== Chromosome 6 open reading frame 136 (C6orf136), Sus scrofa ==

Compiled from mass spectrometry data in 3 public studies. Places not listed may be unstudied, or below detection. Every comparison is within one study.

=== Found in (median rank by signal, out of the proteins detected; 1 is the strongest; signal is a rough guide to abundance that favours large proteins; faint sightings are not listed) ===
  heart left ventricle [rank 1300 of 3500 (1 study)]
  caudate nucleus [rank 3200 of 5100 (1 study)]
  pancreatic ductal organoids [rank 5000 of 8300 (1 study)]